# Oryza sativa Os04g0601700 V-type proton ATPase subunit G

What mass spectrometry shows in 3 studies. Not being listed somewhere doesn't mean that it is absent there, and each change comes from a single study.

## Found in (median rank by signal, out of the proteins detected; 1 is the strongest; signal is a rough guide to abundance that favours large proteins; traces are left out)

• seedling; rank 350 of 4200 (1 study)
• shoot (Oryza sativa with Rhizoctonia solani); rank 670 of 4300 (1 study)
• shoot; rank 700 of 4300 (1 study)
• seed; rank 4100 of 6000 (1 study)

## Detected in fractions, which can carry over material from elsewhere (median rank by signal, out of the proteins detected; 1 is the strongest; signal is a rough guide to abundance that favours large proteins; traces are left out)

• shoot, extracellular vesicles (Oryza sativa with Rhizoctonia solani); rank 240 of 3300 (1 study)
• shoot, extracellular vesicles; rank 290 of 3900 (1 study)